# Oryza sativa Os01g0764400 – Chorismate mutase [Q5JN19]

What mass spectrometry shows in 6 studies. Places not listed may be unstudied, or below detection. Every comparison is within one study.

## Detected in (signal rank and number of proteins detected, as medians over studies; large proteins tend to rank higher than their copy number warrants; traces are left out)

• seedling  rank 1200 of 4200 (1 study)
• seed  rank 1800 of 6000 (1 study)
• shoot (Oryza sativa with Rhizoctonia solani)  rank 2500 of 4300 (1 study)
• shoot  rank 2700 of 4300 (1 study)
• leaf  rank 4000 of 7700 (4 studies, 2600 to 6300)

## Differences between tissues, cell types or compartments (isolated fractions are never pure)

• seed vs leaf — Oryza sativa — 3.5-fold higher (n=3)